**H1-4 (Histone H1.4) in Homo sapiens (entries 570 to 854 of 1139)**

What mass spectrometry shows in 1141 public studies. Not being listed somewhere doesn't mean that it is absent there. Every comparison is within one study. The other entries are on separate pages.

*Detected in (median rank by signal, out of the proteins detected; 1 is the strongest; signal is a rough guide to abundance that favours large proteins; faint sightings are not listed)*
- MCF7 and T47D cells: no. 2200 of 7400 (1 study)
- BT-20 cells: no. 2300 of 8100 (1 study)
- H4 neuroglioma cells: no. 1500 of 3500 (1 study)
- JeKo-1 cells: no. 2000 of 5500 (1 study)
- OCI-Ly1 cells: no. 2400 of 7900 (1 study)
- CD34+ bone marrow cells: no. 1700 of 4100 (1 study)
- SW1710 cells: no. 1400 of 2500 (1 study)
- A549-ACE2 cells: no. 2000 of 5700 (3 studies, 2000 to 3500)
- GP2d cells: no. 2100 of 6200 (1 study)
- HCCLM3 cells: no. 2100 of 5800 (1 study)
- H1792 cells: no. 1500 of 2900 (1 study)
- NCI-H838 cells: no. 1500 of 3100 (1 study)
- hTERT RPE-1 cells: no. 2400 of 7800 (2 studies, 630 to 4200)
- A549-ACE2 cells (Homo sapiens with Severe acute respiratory syndrome coronavirus 2): no. 2100 of 5700 (2 studies)
- meibomian gland carcinoma cells: no. 1700 of 3800 (1 study)
- PLB-985 cells: no. 2200 of 5900 (1 study)
- A375R cells: no. 2100 of 5600 (1 study)
- 293T cells (Homo sapiens with Severe acute respiratory syndrome coronavirus 2): no. 2500 of 7600 (1 study)
- SKOV3-IP1 cells: no. 2300 of 6300 (1 study)
- mammary epithelial and breast cancer cell lines: no. 1900 of 4300 (1 study)
- HFFF-TERT fibroblasts: no. 2400 of 6900 (2 studies, 2100 to 2800)
- hESC-derived organoids: no. 2500 of 7200 (1 study)
- SW48 cells: no. 1700 of 3400 (1 study)
- entorhinal cortex: no. 2100 of 4800 (1 study)
- SU.86.86 cells: no. 2700 of 7900 (1 study)
- peripheral blood leukemia cells: no. 2300 of 5600 (3 studies, 1000 to 2400)
- A673 cells: no. 2400 of 5900 (2 studies, 2300 to 2400)
- SK-N-BE(2) cells (Homo sapiens with Human alphaherpesvirus 3): no. 2300 of 5600 (1 study)
- ECRF24 cells: no. 1800 of 3300 (1 study)
- tumor pericytes: no. 2300 of 5600 (1 study)
- UPMM2 cells: no. 1800 of 3000 (1 study)
- GAMG cells: no. 2700 of 7000 (2 studies, 1700 to 3800)
- bone marrow mesenchymal stem cells: no. 2800 of 7100 (1 study)
- cultured breast cell line: no. 2800 of 6900 (1 study)
- iPSC-derived dopaminergic neurons: no. 3100 of 8800 (1 study)
- HFFF-TERT fibroblasts (Homo sapiens with Vaccinia virus): no. 2800 of 6900 (2 studies, 2600 to 2900)
- HFF cells infected with parasites (Toxoplasma gondii with Homo sapiens): no. 2100 of 4000 (1 study)
- Calu-3 cells: no. 2900 of 7400 (2 studies, 2700 to 3100)
- osteoblasts: no. 2800 of 7100 (1 study)
- cholangiocytes: no. 2900 of 7500 (1 study)
- 293T cells: no. 3000 of 7600 (1 study)
- THP-1 cells (Homo sapiens with Mycobacterium marinum): no. 1900 of 3100 (1 study)
- Caki-2 cells: no. 2000 of 3300 (1 study)
- internal thoracic artery endothelial cells: no. 2000 of 3000 (1 study)
- endothelial cells: no. 2400 of 4300 (1 study)
- U1 cells (Homo sapiens with Human immunodeficiency virus 1): no. 2900 of 6400 (1 study)
- prostate cancer cells: no. 3300 of 8400 (2 studies, 860 to 5800)
- fibroblasts (Homo sapiens with Murine respirovirus): no. 3200 of 7300 (1 study)
- LS174T cells: no. 2300 of 3500 (1 study)
- SNU-423 cells: no. 3200 of 6600 (1 study)
- Calu-3 cells (Homo sapiens with Severe acute respiratory syndrome coronavirus 2): no. 3400 of 7400 (3 studies, 3300 to 3800)
- kidney tubular epithelial cells: no. 3800 of 9200 (1 study)
- Ewing sarcoma cells: no. 3500 of 7300 (1 study)
- ACHN cells: no. 2400 of 3400 (1 study)
- A-498 cells: no. 3100 of 5300 (2 studies, 1400 to 4800)
- HaCaT cells (Homo sapiens with Human alphaherpesvirus 1): no. 3300 of 5800 (1 study)
- MEL202 R625G-DEG cells: no. 3900 of 7900 (1 study)
- HBEC3-KT cells: no. 3000 of 4600 (1 study)
- THP-1 macrophages (Homo sapiens with Vaccinia virus): no. 3800 of 7200 (1 study)
- ML-2 cells: no. 3500 of 5800 (1 study)
- cancer cell lines: no. 3900 of 7300 (1 study)
- KG-1 cells: no. 3600 of 6000 (1 study)
- renal proximal tubular epithelial cells: no. 3900 of 6400 (1 study)
- placenta barrier model: no. 4300 of 7000 (1 study)
- HFFF-TERT fibroblasts (Homo sapiens with human cytomegalovirus): no. 4300 of 7300 (1 study)
- EOL-1 cells: no. 3900 of 5900 (1 study)
- Hep3B2.1-7 cells: no. 4200 of 6600 (1 study)
- fibroblasts (Homo sapiens with human cytomegalovirus): no. 4300 of 6600 (1 study)
- KG-1a cells: no. 4100 of 6000 (1 study)
- HFFF-TERT fibroblasts (Homo sapiens with Human betaherpesvirus 5): no. 4800 of 7800 (1 study)
- renal proximal tubular epithelial cells (Homo sapiens with BK polyomavirus): no. 4400 of 6400 (1 study)
- Merkel cell carcinoma xenograft tumor (Homo sapiens with Mus musculus): no. 7000 of 11000 (1 study)

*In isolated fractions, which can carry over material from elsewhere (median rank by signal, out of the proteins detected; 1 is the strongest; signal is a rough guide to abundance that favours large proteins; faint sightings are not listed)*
- LoVo cells, extracellular vesicles: no. 2 of 2000 (1 study)
- KBM-7 cells, chromatin: no. 4 of 3200 (1 study)
- HEK293 cells, Sarkosyl-soluble fraction: no. 7 of 3300 (1 study)
- glioblastoma cells, mitochondria-associated membranes: no. 12 of 7500 (1 study)
- HEK293 cells, nucleoplasm: no. 9 of 3700 (2 studies, 7 to 11)
- MCF7 cells, nucleus: no. 6 of 980 (1 study)
- fetal cortex cerebroids, cellular CHAPS-soluble fraction: no. 12 of 2700 (1 study)
- 16HBE14o- cells, microvesicles: no. 17 of 3800 (1 study)
- breast cancer bone metastatic cells, Dact1 condensates: no. 10 of 1100 (1 study)
- HEK293 cells, chromatin: no. 25 of 4500 (1 study)
- SU-DHL-5 cells, chromatin: no. 23 of 3400 (1 study)
- wound fluid, peptide fraction (<30 kDa filtrate): no. 12 of 840 (1 study)
- coronary artery endothelial cells, nucleus: no. 17 of 1200 (1 study)
- cerebral cortex, microvessels: no. 41 of 6100 (1 study)
- glioblastoma CUSA fluid, <10 kDa fraction: no. 4 of 57 (1 study)
- T cells, extracellular vesicles: no. 13 of 560 (1 study)
- SupT1 cells, virions (Homo sapiens with Human immunodeficiency virus 1): no. 11 of 370 (1 study)
- BxPC-3 cells, extracellular vesicles: no. 34 of 3600 (2 studies, 11 to 58)
- Jurkat cells, extracellular vesicles: no. 23 of 1600 (1 study)
- SW480 cells, extracellular vesicles: no. 28 of 2000 (1 study)
- AGS cells, extracellular vesicles: no. 24 of 1400 (1 study)
- virions (Zaire ebolavirus with Homo sapiens): no. 40 of 3300 (1 study)
- AGS cells, extracellular vesicles (Homo sapiens with Helicobacter pylori): no. 28 of 1600 (1 study)
- stomach, ultrafiltrate below 10 kDa: no. 29 of 1700 (1 study)
- HEK293F cells, nucleus: no. 53 of 5100 (1 study)
- cerebral cortex, sarkosyl-insoluble fraction: no. 33 of 1800 (1 study)
- engineered vascular tissue, ECM-enriched extract (guanidine): no. 71 of 7800 (1 study)
- iPSC-derived motor neurons, synaptosomes: no. 50 of 3300 (1 study)
- KM12L4a cells, culture medium: no. 48 of 2700 (1 study)
- MDA-MB-231 cells, mitochondria: no. 44 of 2100 (1 study)
- AMO-1 cells, cell surface: no. 57 of 3400 (1 study)
- U2OS cells, chromatin: no. 56 of 3100 (1 study)
- circulating angiogenic cells, culture medium: no. 34 of 1100 (1 study)
- HCT116 cells, extracellular vesicles: no. 37 of 1200 (2 studies, 36 to 38)
- vascular smooth muscle cells, extracellular vesicles: no. 69 of 3900 (1 study)
- HL-60 cells, SMA-resistant membranes: no. 42 of 1400 (1 study)
- foreskin fibroblasts, nucleus: no. 76 of 4500 (1 study)
- 16HBE14o- cells, microvesicles (Homo sapiens with Mycobacteroides abscessus): no. 77 of 4500 (1 study)
- breast, extracellular matrix: no. 28 of 540 (1 study)
- Jurkat cells, SMA-resistant membranes: no. 48 of 1500 (1 study)
- HEK293T cells, lysosomes: no. 65 of 2600 (1 study)
- T47D cells, mitochondria: no. 60 of 2100 (1 study)
- Caco-2 cells, extracellular vesicles: no. 57 of 1700 (1 study)
- RPE1 cells, DNA-protein cross-links: no. 66 of 2200 (1 study)
- MM.1S cells, cell surface: no. 77 of 2900 (1 study)
- liver, low-speed pellet: no. 88 of 3600 (1 study)
- HEK293 cells, mitochondria: no. 85 of 2900 (5 studies, 4 to 170)
- bronchial epithelial cells, mucus: no. 100 of 4000 (1 study)
- HT-29 cells, extracellular vesicles: no. 85 of 2300 (1 study)
- KG-1a cells, SMA-resistant membranes: no. 91 of 2700 (1 study)
- nasal epithelial cells, mucus: no. 120 of 4000 (1 study)
- COLO 205 cells, extracellular vesicles: no. 87 of 2100 (1 study)
- wound fluid, peptides below 30 kDa: no. 20 of 110 (1 study)
- HEp3 xenograft tumor, extracellular matrix (Homo sapiens with Mus musculus): no. 26 of 180 (1 study)
- KU812 cells, RNA-binding proteome: no. 74 of 1400 (1 study)
- Huh7 cells, nucleus: no. 130 of 4200 (1 study)
- granulosa cells, culture medium: no. 19 of 85 (1 study)
- K562 cells, SMA-resistant membranes: no. 57 of 710 (1 study)
- HEK293T cells, extracellular vesicles: no. 120 of 2300 (4 studies, 25 to 160)
- Huh7 cells, polysomes (Homo sapiens with Zika virus): no. 75 of 960 (1 study)
- HL-60 cells, nucleus: no. 100 of 1600 (2 studies, 5 to 200)
- spinal cord, synaptoneurosomes: no. 190 of 5500 (1 study)
- brain microvascular endothelial cells, extracellular vesicles: no. 99 of 1500 (2 studies, 21 to 180)
- 3D bone model, culture medium: no. 120 of 2300 (1 study)
- brain, extracellular matrix: no. 96 of 1200 (1 study)
- liver, RIPA-insoluble fraction: no. 110 of 1600 (1 study)
- HEK293 cells, polysome fractions 9-10: no. 150 of 2900 (1 study)
- tumoroids, culture medium: no. 77 of 760 (1 study)
- neutrophils, cytosol: no. 61 of 450 (1 study)
- liver, RIPA-soluble fraction: no. 140 of 2200 (1 study)
- HD-MB03 cells, nucleus: no. 140 of 2200 (1 study)
- neutrophils, neutrophil extracellular traps: no. 81 of 640 (1 study)
- AC16 cells, extracellular vesicles: no. 150 of 2000 (1 study)
- IMR-90 cells, insoluble fraction: no. 290 of 7300 (1 study)
- retina, extracellular vesicles: no. 130 of 1300 (1 study)
- T24 cells, extracellular matrix: no. 110 of 880 (1 study)
- brain white matter, myelin: no. 250 of 4600 (1 study)
- HCT116 cells, mitochondria: no. 120 of 1000 (1 study)
- BxPC-3 cells, extracellular vesicles (Homo sapiens with Rattus norvegicus): no. 120 of 960 (1 study)
- fetal cortex cerebroids, soluble ECM fraction: no. 210 of 2800 (1 study)
- caudate nucleus, extracellular vesicles: no. 120 of 840 (1 study)
- Ewing sarcoma xenograft tumors, plasma membrane (Homo sapiens with Mus musculus): no. 180 of 1800 (1 study)
- gastric mucus, mucus: no. 130 of 970 (1 study)
- THP-1 macrophages, culture medium: no. 110 of 700 (2 studies, 78 to 140)
- J82 cells, extracellular matrix: no. 88 of 430 (1 study)
- iPSC-derived astrocytes, culture medium: no. 240 of 3100 (1 study)
- lung fibroblasts, extracellular matrix: no. 130 of 850 (1 study)
- 1411H cells, culture medium: no. 140 of 990 (1 study)
- subventricular zone, extracellular matrix: no. 120 of 700 (1 study)
- hippocampus, extracellular vesicles: no. 130 of 870 (1 study)
- brain, sarkosyl-insoluble fraction: no. 220 of 2500 (1 study)
- HEK293T cells, FUS droplets: no. 220 of 2400 (1 study)
- HEK293T cells, polyG inclusions: no. 110 of 520 (1 study)
- RL95-2 cells, extracellular vesicles: no. 180 of 1400 (1 study)
- cerebral cortex, synaptoneurosomes: no. 350 of 5400 (1 study)
- frontal cortex, aggregate-depleted supernatant: no. 190 of 1500 (1 study)
- HEK293T cells, microsomes: no. 390 of 6400 (1 study)
- UM-UC-3 cells, extracellular matrix: no. 120 of 650 (1 study)
- brain microvessels, microvessels: no. 200 of 1600 (1 study)
- A549 cells, late endosomes (Homo sapiens with Influenza A virus): no. 430 of 7200 (1 study)
- neuroblastoma xenograft, plasma membrane: no. 330 of 4300 (1 study)
- BEAS-2B cells, nucleus: no. 300 of 3600 (1 study)
- C91/PL cells, virions (Homo sapiens with Human T-lymphotropic virus 1): no. 240 of 2100 (1 study)
- NALM-6 cells, SMA-resistant membranes: no. 130 of 580 (1 study)
- aortic valve, core matrisome extract: no. 150 of 740 (1 study)
- A549 cells, early endosomes (Homo sapiens with Influenza A virus): no. 490 of 7400 (1 study)
- engineered vascular tissue, soluble extract: no. 510 of 8100 (1 study)
- prefrontal cortex, extracellular vesicles: no. 170 of 820 (1 study)
- saliva, extracellular vesicles: no. 150 of 660 (1 study)
- MOLM-13 cells, mitochondria: no. 280 of 2100 (1 study)
- rhabdomyosarcoma cells, membranes: no. 410 of 4500 (1 study)
- HaCaT cells, culture medium: no. 230 of 1300 (1 study)
- PNT2 cells, membranes: no. 360 of 3000 (1 study)
- RPE1 cells, chromatin: no. 440 of 4600 (1 study)
- skin, cellular extract: no. 260 of 1500 (1 study)
- HEK293 cells, soluble fraction: no. 450 of 4300 (1 study)
- Caco-2 cells, culture medium: no. 320 of 2200 (1 study)
- breast fibroblasts, extracellular vesicles: no. 300 of 1900 (1 study)
- K562 cells, mitochondria: no. 390 of 3100 (1 study)
- HEK293T cells, REEP5-positive ER membrane vesicles: no. 440 of 3700 (1 study)
- fibroblasts, mitochondria: no. 360 of 2300 (1 study)
- breast cancer cell lines, culture medium: no. 280 of 1500 (1 study)
- cerebral cortex, synaptosomes: no. 220 of 840 (1 study)
- HEK293T cells, mitochondria: no. 410 of 2700 (2 studies, 120 to 700)
- COLO 205 cells, culture medium: no. 380 of 2200 (1 study)
- Jurkat cells, nucleus: no. 350 of 1900 (1 study)
- lung, soluble fraction: no. 390 of 2300 (1 study)
- MCF-12F cells, mitochondria: no. 370 of 2100 (1 study)
- SK-BR-3 cells, membranes: no. 440 of 2500 (1 study)
- JEG-3 cells, extracellular vesicles: no. 360 of 1600 (1 study)
- LoVo cells, culture medium: no. 410 of 2100 (1 study)
- PLB-985 cells, extracellular vesicles: no. 350 of 1500 (1 study)
- HEK293T cells, gel filtration complex fractions: no. 360 of 1500 (1 study)
- bronchoalveolar lavage fluid, depleted of abundant proteins: no. 380 of 1700 (1 study)
- HEK293 cells, nucleus: no. 320 of 1200 (1 study)
- SW480 cells, culture medium: no. 580 of 3700 (2 studies, 500 to 660)
- LAPC-4 cells, extracellular vesicles: no. 770 of 5600 (1 study)
- HCT116 cells, culture medium: no. 520 of 2400 (1 study)
- plasma cells, cell surface: no. 630 of 3500 (1 study)
- JEG-3 cells, extracellular vesicles (Homo sapiens with Zika virus): no. 470 of 1600 (1 study)
- metastatic melanoma tissue, extracellular vesicles: no. 900 of 6000 (1 study)
- PLB-985 cells, extracellular vesicles (Homo sapiens with Aspergillus fumigatus): no. 460 of 1500 (1 study)
- liver, microsomes: no. 730 of 3800 (1 study)
- HCT116 cells, membranes: no. 770 of 3800 (1 study)
- HEK293F cells, cytoplasm: no. 1000 of 5700 (1 study)
- LNCaP cells, extracellular vesicles: no. 850 of 3800 (1 study)
- HEK293 cells, exported nanoparticle-condensate complexes: no. 690 of 2500 (1 study)
- colorectal cancer cell lines, culture medium: no. 890 of 4100 (1 study)
- lung cancer cell lines, culture medium: no. 910 of 4100 (1 study)
- NCI-H358 tumoroids, extracellular matrix extract: no. 710 of 2500 (1 study)
- Caco-2 cells, membranes: no. 760 of 2600 (1 study)
- angular gyrus, sarkosyl-insoluble fraction: no. 1800 of 7500 (1 study)

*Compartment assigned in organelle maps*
- chromatin: U2OS cells, THP-1 cells, CFBE41o- cells, A549 cells
- nucleus: liver, HEK293 cells, SGBS adipocytes, SGBS preadipocytes, iNeurons

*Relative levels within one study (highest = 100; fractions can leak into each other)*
- ABC-1 cells 100, RERF-LC-KJ cells 24, PC-3 cells 4
- HCC1569 cells 100, HCC70 cells 100, LCC2 cells 90, MCF7 cells 87, down to BT-549 cells 50
- CAL-51 cells 100, MCF7 cells 78, HCC1419 cells 65, T47D cells 61, down to BT-20 cells 36
- Kupffer cells 100, hepatocytes 34, liver sinusoidal endothelial cells 10, hepatic stellate cells 5
- embryoid bodies 100, foreskin fibroblasts 56, induced pluripotent stem cells 49
- HT-29 cells 100, RKO cells 90, induced pluripotent stem cells 48
- embryoid bodies 100, embryonic stem cells 68, foreskin fibroblasts 37
- embryoid bodies 100, embryonic stem cells 85, foreskin fibroblasts 55
- MV4-11 cells 100, SKM-1 cells 97, PL-21 cells 83, SIG-M5 cells 73, down to EOL-1 cells 3
- DND-41 cells 100, TALL-104 cells 85, COG-LL-319h cells 78, 380 cells 77, down to NALM-16 cells 14
- medial ganglionic eminence 100, lateral ganglionic eminence 94, dorsal subventricular zone 38, cerebral cortex 32, down to spinal cord 7
- Jurkat cells 100, HEK293T cells 67, CAL-33 cells 60, SK-N-AS cells 36
- stromal vascular fraction 100, white adipose tissue 31, adipocytes 6
- HEK293T cells 100, U2OS cells 74, HCT116 cells 74, RPE1 cells 55
- SNU-387 cells 100, HepG2 cells 75, PH5CH hepatocytes 69, Huh7 cells 48, down to HLE cells 31
- NCI-H2030 cells 100, LPS141 cells 54, SK-MEL-147 cells 34, MCF7 cells 31, down to K562 cells 15
- lung cancer cell lines culture medium 100, colorectal cancer cell lines culture medium 84, cancer-associated fibroblasts culture medium 65, pancreatic cancer cell lines culture medium 48
- PANC-1 cells 100, Panc 10.05 cells 93, MIA PaCa-2 cells 44, HPAC cells 43, down to AsPC-1 cells 19
- SNU-387 cells 100, PH5CH-LTm cells 90, HepG2 cells 76, PH5CM-LTb1 cells 73, down to HLE cells 31
- NBL-S cells 100, SH-SY5Y cells 32, NLF cells 29
- gastric tumor tissue immune cells 100, gastric tumor stroma 20, gastric tumor tissue 3
- fractions of neural stem cells: nucleus 100, whole 91, cytosol 34
- MDA-MB-231 cells mitochondria 100, T47D cells mitochondria 76, MCF-12F cells mitochondria 5
- fractions of MDA-MB-231 cells: small extracellular vesicles 100, large extracellular vesicles 6, blebbisomes 4, motile vesicles 1

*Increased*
- CR-1-31-B (10 nM, 36 h) vs DMSO [human A375 melanoma cells]: 1.9x (n=4)
- CR-1-31-B (10 nM, 36 h) vs DMSO [BRAF-inhibitor-resistant human A375R melanoma cells selected with PLX4032]: 2x (n=4)
- RTCB knockout vs non-targeting control, both pre-treated with interferon alpha [human A549 lung adenocarcinoma cells pre-treated with interferon alpha]: quantified only in RTCB KO (n=4)
- about 26 weeks vs about 20 weeks of gestation [albumin-depleted amniotic fluid from pregnant women]: 2.1x (n=7)
- about 31-33 weeks vs about 20 weeks of gestation [albumin-depleted amniotic fluid from pregnant women]: 2.1x (n=7)
- SARS-CoV-2 infection vs mock [primary human brain astrocytes cultured from healthy cortical tissue]: 1.8x (n=3)
- HIV-1 and SARS-CoV-2 co-infection vs mock [primary human brain astrocytes cultured from healthy cortical tissue]: 2.1x (n=3)
- MitoQ vs untreated [human BE(2)-C MYCN-amplified neuroblastoma cells]: 1.6x (n=3)
- prototypic OROV BeAn infection vs mock [brain organoids derived from human induced pluripotent stem cells]: 1.6x (n=3)
- RS-35d (20 µM, 24 h) vs DMSO vehicle [human BxPC-3 pancreatic ductal adenocarcinoma cells]: quantified only in RS-35d (n=3)
- tazemetostat vs DMSO, wild-type HIV-1 infection [human CD4+ T cells infected in vitro with wild-type HIV-1]: 2.3x (n=6)
- day 25 vs day 0 of differentiation [human cerebral organoids derived from stem cells]: 4.1x (n=4)
- day 43 vs day 0 of differentiation [human cerebral organoids derived from stem cells]: 1.4x (n=4)
- doxycycline-induced EWSR1-ERG knockdown vs untreated [human CHLA-25 Ewing sarcoma cells with doxycycline-inducible EWSR1-ERG shRNA]: 1.9x (n=3)
- cysteine vs untreated [human cultured cells]: 1.9x (n=3)
- embryoid bodies vs iPSCs [embryoid bodies differentiated from human hi12 iPSCs vs human hi12 induced pluripotent stem cells]: 2x (n=3)
- embryoid body differentiation vs undifferentiated stem cells [embryoid bodies differentiated from human H9 embryonic stem cells vs human H9 embryonic stem cells]: 1.4x (n=3)
- polychromatophilic stage vs late basophilic stage [FACS-sorted erythroid cells from in vitro differentiation of human CD34+ hematopoietic stem and progenitor cells]: 1.9x (n=4)
- dTAG13 vs DMSO [human HEK293 cells with dTAG knock-in of PPP2CA]: 2.7x (n=3)
- POMGNT1 knockout vs wild type [human HEK293T cells]: 4.9x (n=5)
- NDUFB10 knockout vs wild type [human HEK293T cells]: 2.1x (n=3)
- day 11 vs day 7 of culture [human hematopoietic stem cells cultured ex vivo]: 2.1x (n=4)
- PNPLA3-I148M vs wild-type PNPLA3 [human Hep3B hepatoma cells with endogenous PNPLA3 (HiBiT-tagged)]: 1.3x (n=8)
- MVA infection (12 h) vs mock-infected [human HFFF-TERT telomerase-immortalised foreskin fibroblasts]: 1.4x (n=2)
- MVA infection (18 h) vs mock-infected [human HFFF-TERT telomerase-immortalised foreskin fibroblasts]: 1.7x (n=2)
- MVA infection with cytosine arabinoside (18 h) vs mock-infected [human HFFF-TERT telomerase-immortalised foreskin fibroblasts]: 1.4x (n=2)
- day 7 vs day 0 of differentiation [human imBMEP-A immortalized bone marrow erythroid progenitor cells]: 2.1x (n=8)
- Ngn2-induced neurons (18 days) vs hiPSCs [human hiPSC-derived Ngn2-induced neurons vs human hiPSCs]: 4.1x (n=2)
- day 6 vs day 0 of neuronal differentiation [H9 human embryonic stem cells differentiating into induced neurons by NGN2 induction]: 1.6x (n=2)
- day 12 vs day 0 of neuronal differentiation [H9 human embryonic stem cells differentiating into induced neurons by NGN2 induction]: 1.9x (n=2)
- FAM134A/B/C, TEX264 and CCPG1 quintuple knockout vs wild type [day-12 induced neurons derived from human H9 embryonic stem cells]: 1.4x (n=3)
- day 14 of neuronal induction vs undifferentiated iPSCs [human iPSC-derived cells carrying doxycycline-inducible NGN2, cultured feeder-free]: 1.8x (n=3)
- day 3 of neuronal differentiation vs undifferentiated iPSCs [human KOLF2.1J iPSCs differentiated into neurons in culture]: 3x (n=5)
- day 7 of neuronal differentiation vs undifferentiated iPSCs [human KOLF2.1J iPSCs differentiated into neurons in culture]: 4.3x (n=5)
- day 10 of neuronal differentiation vs undifferentiated iPSCs [human KOLF2.1J iPSCs differentiated into neurons in culture]: 2.6x (n=5)